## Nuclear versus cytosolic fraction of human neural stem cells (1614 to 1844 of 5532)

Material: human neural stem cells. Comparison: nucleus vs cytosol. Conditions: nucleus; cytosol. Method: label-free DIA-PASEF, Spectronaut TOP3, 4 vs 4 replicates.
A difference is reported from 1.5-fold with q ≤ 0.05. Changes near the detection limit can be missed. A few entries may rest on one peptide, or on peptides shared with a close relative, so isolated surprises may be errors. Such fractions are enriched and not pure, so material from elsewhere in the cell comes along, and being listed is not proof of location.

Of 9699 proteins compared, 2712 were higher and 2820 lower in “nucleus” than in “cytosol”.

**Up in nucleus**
- PPP1R10 – Serine/threonine-protein phosphatase 1 regulatory subunit 10 [4.1×, 4/4 agree]
- RFLNB – Refilin-B [4.1×, 4/4 agree]
- TLE2 – Transducin-like enhancer protein 2 [4.1×, 4/4 agree]
- SLC2A10 – Solute carrier family 2, facilitated glucose transporter member 10 [4.1×, 4/4 agree]
- KLF13 – Krueppel-like factor 13 [4.1×, 4/4 agree]
- SYNE1 – Nesprin-1 [4.1×, 4/4 agree]
- CWC22 – Pre-mRNA-splicing factor CWC22 homolog [4.1×, 4/4 agree]
- SUPT20H – Transcription factor SPT20 homolog [4.1×, 4/4 agree]
- SON – Protein SON [4.1×, 4/4 agree]
- MMRN1 – Multimerin-1 [4.1×, 4/4 agree]
- PKNOX2 – Homeobox protein PKNOX2 [4.1×, 4/4 agree]
- FGF13 – Fibroblast growth factor 13 [4.1×, 4/4 agree]
- KAT2A – Histone acetyltransferase KAT2A [4.1×, 4/4 agree]
- KANSL3 – KAT8 regulatory NSL complex subunit 3 [4.1×, 4/4 agree]
- SLC19A2 – Thiamine transporter 1 [4.1×, 3/3 agree]
- LIN37 – Protein lin-37 homolog [4.1×, 4/4 agree]
- RNF150 – RING finger protein 150 [4.1×, 4/4 agree]
- ADCYAP1R1 – Pituitary adenylate cyclase-activating polypeptide type I receptor [4.1×, 2/2 agree]
- MCRS1 – Microspherule protein 1 [4.1×, 4/4 agree]
- ZBTB46 – Zinc finger and BTB domain-containing protein 46 [4.1×, 4/4 agree]
- CENPP – Centromere protein P [4.1×, 4/4 agree]
- ZNF664 – Zinc finger protein 664 [4.1×, 4/4 agree]
- RBM15 – RNA-binding protein 15 [4.1×, 4/4 agree]
- UTP11 – Probable U3 small nucleolar RNA-associated protein 11 [4.1×, 4/4 agree]
- UTP14A – U3 small nucleolar RNA-associated protein 14 homolog A [4.1×, 4/4 agree]
- FBXO28 – F-box only protein 28 [4.1×, 4/4 agree]
- AP4B1 – AP-4 complex subunit beta-1 [4.1×, 4/4 agree]
- NID2 – Nidogen-2 [4.1×, 4/4 agree]
- THYN1 – Thymocyte nuclear protein 1 [4×, 4/4 agree]
- TRIP12 – E3 ubiquitin-protein ligase TRIP12 [4×, 4/4 agree]
- THAP1 – THAP domain-containing protein 1 [4×, 4/4 agree]
- FBXL6 – F-box/LRR-repeat protein 6 [4×, 4/4 agree]
- RBBP4 – Histone-binding protein RBBP4 [4×, 4/4 agree]
- UTY – Histone demethylase UTY [4×, 4/4 agree]
- SIX5 – Homeobox protein SIX5 [4×, 4/4 agree]
- AHDC1 – Transcription factor Gibbin [4×, 4/4 agree]
- SMC3 – Structural maintenance of chromosomes protein 3 [4×, 4/4 agree]
- TBC1D8B – TBC1 domain family member 8B [4×, 2/2 agree]
- FOXK2 – Forkhead box protein K2 [4×, 4/4 agree]
- PLCB4 – 1-phosphatidylinositol 4,5-bisphosphate phosphodiesterase beta-4 [4×, 4/4 agree]
- NECTIN3 – Nectin-3 [4×, 4/4 agree]
- NSMCE4A – Non-structural maintenance of chromosomes element 4 homolog A [4×, 4/4 agree]
- HNRNPA2B1 – Heterogeneous nuclear ribonucleoproteins A2/B1 [4×, 4/4 agree]
- CDCA2 – Cell division cycle-associated protein 2 [4×, 4/4 agree]
- BNC2 – Zinc finger protein basonuclin-2 [4×, 4/4 agree]
- ZC3H14 – Zinc finger CCCH domain-containing protein 14 [4×, 4/4 agree]
- PHF10 – PHD finger protein 10 [4×, 4/4 agree]
- RAD54L – DNA repair and recombination protein RAD54-like [3.9×, 4/4 agree]
- NXF1 – Nuclear RNA export factor 1 [3.9×, 4/4 agree]
- LUZP1 – Leucine zipper protein 1 [3.9×, 4/4 agree]
- KLF12 – Krueppel-like factor 12 [3.9×, 4/4 agree]
- LIN9 – Protein lin-9 homolog [3.9×, 4/4 agree]
- WTAP – Pre-mRNA-splicing regulator WTAP [3.9×, 4/4 agree]
- CCDC86 – Coiled-coil domain-containing protein 86 [3.9×, 4/4 agree]
- ZFP64 – Zinc finger protein 64 [3.9×, 4/4 agree]
- CCNB1 – G2/mitotic-specific cyclin-B1 [3.9×, 4/4 agree]
- SIMC1 – SUMO-interacting motif-containing protein 1 [3.9×, 4/4 agree]
- ZFP41 – Zinc finger protein 41 homolog [3.9×, 4/4 agree]
- RRS1 – Ribosome biogenesis regulatory protein homolog [3.9×, 4/4 agree]
- TAF3 – Transcription initiation factor TFIID subunit 3 [3.9×, 4/4 agree]
- RCC2 – Protein RCC2 [3.9×, 4/4 agree]
- HNRNPA1 – Heterogeneous nuclear ribonucleoprotein A1 [3.9×, 4/4 agree]
- NIP7 – 60S ribosome subunit biogenesis protein NIP7 homolog [3.9×, 4/4 agree]
- RFXANK – DNA-binding protein RFXANK [3.9×, 4/4 agree]
- C1orf21 – Uncharacterized protein C1orf21 [3.9×, 3/3 agree]
- WBP11 – WW domain-binding protein 11 [3.9×, 4/4 agree]
- GPATCH1 – G patch domain-containing protein 1 [3.9×, 4/4 agree]
- HNRNPAB – Heterogeneous nuclear ribonucleoprotein A/B [3.9×, 4/4 agree]
- ZSWIM9 – Uncharacterized protein ZSWIM9 [3.9×, 4/4 agree]
- LAS1L – Ribosomal biogenesis protein LAS1L [3.9×, 4/4 agree]
- SPIN2B – Spindlin-2B [3.9×, 4/4 agree]
- POSTN – Periostin [3.9×, 3/3 agree]
- ZIC2 – Zinc finger protein ZIC 2 [3.9×, 4/4 agree]
- KIRREL1 – Kin of IRRE-like protein 1 [3.9×, 4/4 agree]
- ZNF518A – Zinc finger protein 518A [3.9×, 4/4 agree]
- SETD5 – Histone-lysine N-methyltransferase SETD5 [3.9×, 4/4 agree]
- SLC2A12 – Solute carrier family 2, facilitated glucose transporter member 12 [3.9×, 4/4 agree]
- PINLYP – phospholipase A2 inhibitor and Ly6/PLAUR domain-containing protein [3.9×, 4/4 agree]
- ESS2 – Splicing factor ESS-2 homolog [3.9×, 4/4 agree]
- SP8 – Transcription factor Sp8 [3.8×, 4/4 agree]
- NID1 – Nidogen-1 [3.8×, 4/4 agree]
- HEATR4 – HEAT repeat-containing protein 4 [3.8×, 4/4 agree]
- INTS12 – Integrator complex subunit 12 [3.8×, 4/4 agree]
- CYBA – Cytochrome b-245 light chain [3.8×, 4/4 agree]
- JMJD1C – Probable JmjC domain-containing histone demethylation protein 2C [3.8×, 4/4 agree]
- SMC5 – Structural maintenance of chromosomes protein 5 [3.8×, 4/4 agree]
- SGF29 – SAGA-associated factor 29 [3.8×, 4/4 agree]
- PTBP1 – Polypyrimidine tract-binding protein 1 [3.8×, 4/4 agree]
- NOP58 – Nucleolar protein 58 [3.8×, 4/4 agree]
- HMGXB3 – HMG domain-containing protein 3 [3.8×, 4/4 agree]
- C2orf49 – Ashwin [3.8×, 4/4 agree]
- REV1 – DNA repair protein REV1 [3.8×, 4/4 agree]
- CDC40 – Pre-mRNA-processing factor 17 [3.8×, 4/4 agree]
- SENP3 – Sentrin-specific protease 3 [3.8×, 4/4 agree]
- HMG20B – SWI/SNF-related matrix-associated actin-dependent regulator of chromatin subfamily E member 1-related [3.8×, 4/4 agree]
- CELF2 – CUGBP Elav-like family member 2 [3.8×, 4/4 agree]
- KIF23 – Kinesin-like protein KIF23 [3.8×, 4/4 agree]
- CENPT – Centromere protein T [3.8×, 4/4 agree]
- INTS13 – Integrator complex subunit 13 [3.8×, 4/4 agree]
- CRNKL1 – Crooked neck-like protein 1 [3.8×, 4/4 agree]
- MECR – Enoyl-[acyl-carrier-protein] reductase, mitochondrial [3.8×, 4/4 agree]
- ZMYM3 – Zinc finger MYM-type protein 3 [3.8×, 4/4 agree]
- PARD3B – Partitioning defective 3 homolog B [3.8×, 4/4 agree]
- AGRN – Agrin [3.8×, 4/4 agree]
- MBD4 – Methyl-CpG-binding domain protein 4 [3.8×, 4/4 agree]
- NXT1 – NTF2-related export protein 1 [3.8×, 4/4 agree]
- RPF2 – Ribosome production factor 2 homolog [3.8×, 4/4 agree]
- IFI16 – Gamma-interferon-inducible protein 16 [3.8×, 4/4 agree]
- H1-5 – Histone H1.5 [3.8×, 4/4 agree]
- MYSM1 – Deubiquitinase MYSM1 [3.8×, 4/4 agree]
- DENND2B – DENN domain-containing protein 2B [3.8×, 4/4 agree]
- INTS14 – Integrator complex subunit 14 [3.8×, 4/4 agree]
- GAR1 – H/ACA ribonucleoprotein complex subunit 1 [3.8×, 4/4 agree]
- ANKRD11 – Ankyrin repeat domain-containing protein 11 [3.8×, 4/4 agree]
- KLHL7 – Kelch-like protein 7 [3.8×, 4/4 agree]
- RSRC1 – Serine/Arginine-related protein 53 [3.8×, 4/4 agree]

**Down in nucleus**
- IQGAP2 – Ras GTPase-activating-like protein IQGAP2 [3.4×, 4/4 agree]
- KLC4 – Kinesin light chain 4 [3.4×, 4/4 agree]
- QTRT1 – Queuine tRNA-ribosyltransferase catalytic subunit 1 [3.4×, 4/4 agree]
- PTMA – Prothymosin alpha [3.4×, 4/4 agree]
- TSPAN31 – Tetraspanin-31 [3.4×, 4/4 agree]
- PSMC3 – 26S proteasome regulatory subunit 6A [3.4×, 4/4 agree]
- VPS28 – Vacuolar protein sorting-associated protein 28 homolog [3.4×, 4/4 agree]
- TTC1 – Tetratricopeptide repeat protein 1 [3.4×, 4/4 agree]
- MVK – Mevalonate kinase [3.4×, 4/4 agree]
- UBAP1 – Ubiquitin-associated protein 1 [3.4×, 4/4 agree]
- ACYP1 – Acylphosphatase-1 [3.4×, 4/4 agree]
- OSGEP – tRNA N6-adenosine threonylcarbamoyltransferase [3.4×, 4/4 agree]
- ARFIP2 – Arfaptin-2 [3.4×, 4/4 agree]
- MAEA – E3 ubiquitin-protein transferase MAEA [3.4×, 4/4 agree]
- GYG1 – Glycogenin-1 [3.4×, 4/4 agree]
- ACSF3 – Malonate--CoA ligase ACSF3, mitochondrial [3.4×, 4/4 agree]
- TSEN2 – tRNA-splicing endonuclease subunit Sen2 [3.4×, 4/4 agree]
- NHLRC2 – NHL repeat-containing protein 2 [3.4×, 4/4 agree]
- MASTL – Serine/threonine-protein kinase greatwall [3.4×, 4/4 agree]
- TUBB6 – Tubulin beta-6 chain [3.4×, 4/4 agree]
- PAFAH1B1 – Platelet-activating factor acetylhydrolase IB subunit beta [3.4×, 4/4 agree]
- PSMB1 – Proteasome subunit beta type-1 [3.4×, 4/4 agree]
- PGAM1 – Phosphoglycerate mutase 1 [3.4×, 4/4 agree]
- SNAPIN – SNARE-associated protein Snapin [3.4×, 4/4 agree]
- LPP – Lipoma-preferred partner [3.4×, 4/4 agree]
- CYRIA – CYFIP-related Rac1 interactor A [3.4×, 4/4 agree]
- FMC1 – Protein FMC1 homolog [3.4×, 4/4 agree]
- TUBB2A – Tubulin beta-2A chain [3.4×, 4/4 agree]
- NIF3L1 – NIF3-like protein 1 [3.4×, 4/4 agree]
- COPG1 – Coatomer subunit gamma-1 [3.3×, 4/4 agree]
- TLN1 – Talin-1 [3.3×, 4/4 agree]
- GNPDA2 – Glucosamine-6-phosphate deaminase 2 [3.3×, 4/4 agree]
- RPUSD2 – Pseudouridylate synthase RPUSD2 [3.3×, 4/4 agree]
- PSMG3 – Proteasome assembly chaperone 3 [3.3×, 4/4 agree]
- F8A1 – 40-kDa huntingtin-associated protein [3.3×, 4/4 agree]
- TTL – Tubulin--tyrosine ligase [3.3×, 3/3 agree]
- TLE4 – Transducin-like enhancer protein 4 [3.3×, 4/4 agree]
- FABP5 – Fatty acid-binding protein 5 [3.3×, 4/4 agree]
- NFKB2 – Nuclear factor NF-kappa-B p100 subunit [3.3×, 4/4 agree]
- CLIP2 – CAP-Gly domain-containing linker protein 2 [3.3×, 4/4 agree]
- GLO1 – Lactoylglutathione lyase [3.3×, 4/4 agree]
- CRABP2 – Cellular retinoic acid-binding protein 2 [3.3×, 4/4 agree]
- PMPCB – Mitochondrial-processing peptidase subunit beta [3.3×, 4/4 agree]
- CIAO3 – Cytosolic iron-sulfur assembly component 3 [3.3×, 4/4 agree]
- NUDCD3 – NudC domain-containing protein 3 [3.3×, 4/4 agree]
- AARS2 – Alanine--tRNA ligase, mitochondrial [3.3×, 4/4 agree]
- LRRC42 – Leucine-rich repeat-containing protein 42 [3.3×, 4/4 agree]
- OPLAH – 5-oxoprolinase [3.3×, 2/2 agree]
- HIKESHI – Protein Hikeshi [3.3×, 4/4 agree]
- WARS1 – Tryptophan--tRNA ligase, cytoplasmic [3.3×, 4/4 agree]
- HSP90AB1 – Heat shock protein HSP 90-beta [3.3×, 4/4 agree]
- GMDS – GDP-mannose 4,6 dehydratase [3.3×, 4/4 agree]
- WIPF3 – WAS/WASL-interacting protein family member 3 [3.3×, 4/4 agree]
- COMMD1 – COMM domain-containing protein 1 [3.3×, 4/4 agree]
- CPNE1 – Copine-1 [3.3×, 4/4 agree]
- ELP1 – Elongator complex protein 1 [3.3×, 4/4 agree]
- ARMC9 – LisH domain-containing protein ARMC9 [3.3×, 4/4 agree]
- MCCC2 – Methylcrotonoyl-CoA carboxylase beta chain, mitochondrial [3.3×, 4/4 agree]
- PUS3 – tRNA pseudouridine(38/39) synthase [3.3×, 3/3 agree]
- CLUH – Clustered mitochondria protein homolog [3.3×, 4/4 agree]
- PFDN2 – Prefoldin subunit 2 [3.3×, 4/4 agree]
- EIF3G – Eukaryotic translation initiation factor 3 subunit G [3.3×, 4/4 agree]
- PSMD11 – 26S proteasome non-ATPase regulatory subunit 11 [3.3×, 4/4 agree]
- PCBD1 – Pterin-4-alpha-carbinolamine dehydratase [3.3×, 4/4 agree]
- ARHGAP17 – Rho GTPase-activating protein 17 [3.3×, 4/4 agree]
- PSMD1 – 26S proteasome non-ATPase regulatory subunit 1 [3.3×, 4/4 agree]
- NFKBIE – NF-kappa-B inhibitor epsilon [3.3×, 3/3 agree]
- PGD – 6-phosphogluconate dehydrogenase, decarboxylating [3.3×, 4/4 agree]
- PSMB3 – Proteasome subunit beta type-3 [3.3×, 4/4 agree]
- NAXE – NAD(P)H-hydrate epimerase [3.3×, 4/4 agree]
- TTC39C – Tetratricopeptide repeat protein 39C [3.3×, 4/4 agree]
- ANP32A – Acidic leucine-rich nuclear phosphoprotein 32 family member A [3.3×, 4/4 agree]
- TRMT10C – tRNA methyltransferase 10 homolog C [3.3×, 4/4 agree]
- CARM1 – Histone-arginine methyltransferase CARM1 [3.3×, 4/4 agree]
- ENO1 – Alpha-enolase [3.3×, 4/4 agree]
- HEATR6 – HEAT repeat-containing protein 6 [3.3×, 4/4 agree]
- PHYHIPL – Phytanoyl-CoA hydroxylase-interacting protein-like [3.3×, 4/4 agree]
- PPP4R3A – Serine/threonine-protein phosphatase 4 regulatory subunit 3A [3.3×, 4/4 agree]
- BRAT1 – Integrator complex assembly factor BRAT1 [3.3×, 4/4 agree]
- NUDT10 – Diphosphoinositol polyphosphate phosphohydrolase 3-alpha [3.3×, 2/2 agree]
- PNP – Purine nucleoside phosphorylase [3.3×, 4/4 agree]
- PPME1 – Protein phosphatase methylesterase 1 [3.3×, 4/4 agree]
- MAPK9 – Mitogen-activated protein kinase 9 [3.3×, 4/4 agree]
- PSMD6 – 26S proteasome non-ATPase regulatory subunit 6 [3.3×, 4/4 agree]
- TUBB2B – Tubulin beta-2B chain [3.3×, 4/4 agree]
- MOB3A – MOB kinase activator 3A [3.3×, 4/4 agree]
- WASHC4 – WASH complex subunit 4 [3.3×, 4/4 agree]
- GAN – Gigaxonin [3.3×, 4/4 agree]
- ACAD8 – Isobutyryl-CoA dehydrogenase, mitochondrial [3.3×, 4/4 agree]
- MTHFS – 5-formyltetrahydrofolate cyclo-ligase [3.3×, 4/4 agree]
- UBL4A – Ubiquitin-like protein 4A [3.3×, 4/4 agree]
- RAB28 – Ras-related protein Rab-28 [3.3×, 4/4 agree]
- TRNT1 – CCA tRNA nucleotidyltransferase 1, mitochondrial [3.3×, 4/4 agree]
- EIF3H – Eukaryotic translation initiation factor 3 subunit H [3.3×, 4/4 agree]
- ATXN3 – Ataxin-3 [3.3×, 4/4 agree]
- PSMD3 – 26S proteasome non-ATPase regulatory subunit 3 [3.3×, 4/4 agree]
- PPP6R1 – Serine/threonine-protein phosphatase 6 regulatory subunit 1 [3.2×, 4/4 agree]
- DFFB – DNA fragmentation factor subunit beta [3.2×, 4/4 agree]
- NT5C2 – Cytosolic purine 5'-nucleotidase [3.2×, 4/4 agree]
- GARS1 – Glycine--tRNA ligase [3.2×, 4/4 agree]
- SERPINB6 – Serpin B6 [3.2×, 4/4 agree]
- AP1B1 – AP-1 complex subunit beta-1 [3.2×, 4/4 agree]
- CLIP1 – CAP-Gly domain-containing linker protein 1 [3.2×, 4/4 agree]
- IMPA2 – Inositol monophosphatase 2 [3.2×, 4/4 agree]
- DYNC1H1 – Cytoplasmic dynein 1 heavy chain 1 [3.2×, 4/4 agree]
- CAMKMT – Calmodulin-lysine N-methyltransferase [3.2×, 4/4 agree]
- RPS29 – Small ribosomal subunit protein uS14 [3.2×, 4/4 agree]
- AASDHPPT – L-aminoadipate-semialdehyde dehydrogenase-phosphopantetheinyl transferase [3.2×, 4/4 agree]
- CEP112 – Centrosomal protein of 112 kDa [3.2×, 4/4 agree]
- PRMT5 – Protein arginine N-methyltransferase 5 [3.2×, 4/4 agree]
- MMS19 – MMS19 nucleotide excision repair protein homolog [3.2×, 4/4 agree]
- MKLN1 – Muskelin [3.2×, 4/4 agree]
- CRLF3 – Cytokine receptor-like factor 3 [3.2×, 4/4 agree]
- DDAH2 – Putative hydrolase DDAH2 [3.2×, 4/4 agree]
- SESTD1 – SEC14 domain and spectrin repeat-containing protein 1 [3.2×, 4/4 agree]